**Danio rerio viml (Vimentin like)**

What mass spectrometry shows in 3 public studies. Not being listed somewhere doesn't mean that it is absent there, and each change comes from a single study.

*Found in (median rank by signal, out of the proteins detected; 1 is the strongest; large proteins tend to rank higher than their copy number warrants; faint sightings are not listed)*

eye  rank 350 of 1700 (2 studies, 300 to 400)

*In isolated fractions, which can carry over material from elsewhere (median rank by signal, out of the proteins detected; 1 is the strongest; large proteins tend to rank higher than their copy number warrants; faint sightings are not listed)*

lens, nucleus  rank 69 of 1500 (1 study)
lens, cortex  rank 140 of 1600 (1 study)

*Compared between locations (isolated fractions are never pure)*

lens nucleus vs lens cortex [lens of adult wild-type AB zebrafish]: 2.7× higher (n=3)